**SRSF10 Serine and arginine rich splicing factor 10 in Sus scrofa [A0A287B770]**

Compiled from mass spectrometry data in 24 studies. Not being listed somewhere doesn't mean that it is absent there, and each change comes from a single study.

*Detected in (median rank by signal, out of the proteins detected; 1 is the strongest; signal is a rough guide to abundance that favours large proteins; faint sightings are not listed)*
- pancreatic ductal organoids  #800 of 8300 (1 study)
- endometrium  #840 of 5100 (1 study)
- pancreas  #950 of 6500 (2 studies, 740 to 1200)
- airway leukocytes  #840 of 2400 (1 study)
- cecum  #1100 of 3500 (1 study)
- peripheral blood mononuclear cells  #1000 of 2800 (1 study)
- glomerulus  #760 of 1400 (1 study)
- IPEC-J2 cells (Sus scrofa with Salmonella enterica)  #1000 of 2100 (1 study)
- IPEC-J2 cells  #1000 of 2000 (1 study)
- oocytes  #950 of 1700 (1 study)
- lung  #1600 of 4600 (1 study)
- granulosa cells  #1500 of 3700 (2 studies, 1000 to 2000)
- pituitary gland  #2000 of 6400 (1 study)
- duodenum  #1500 of 3500 (1 study)
- vocal fold  #1100 of 1600 (1 study)
- longissimus dorsi muscle  #1900 of 5100 (1 study)
- lung upper lobe  #1500 of 2900 (1 study)
- lung  #1900 of 4200 (2 studies, 1200 to 2500)
- lung lower lobe  #1600 of 3200 (1 study)
- liver  #2200 of 5600 (1 study)
- jejunum  #1700 of 3500 (1 study)
- distal colon  #1800 of 3200 (1 study)
- breast  #1500 of 2200 (1 study)
- kidney  #2000 of 3300 (1 study)
- anterior pituitary cells  #3000 of 6400 (1 study)
- proximal colon  #2300 of 3500 (1 study)
- left atrium  #3200 of 5200 (1 study)
- left ventricle  #3100 of 5000 (1 study)
- cerebral cortex  #3000 of 4600 (1 study)
- right ventricle  #3500 of 5000 (1 study)

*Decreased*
- 6 months vs 0 months old, large-body Lijiang pigs [longissimus dorsi muscle of large-body Lijiang pigs]: 2.5× (n=3)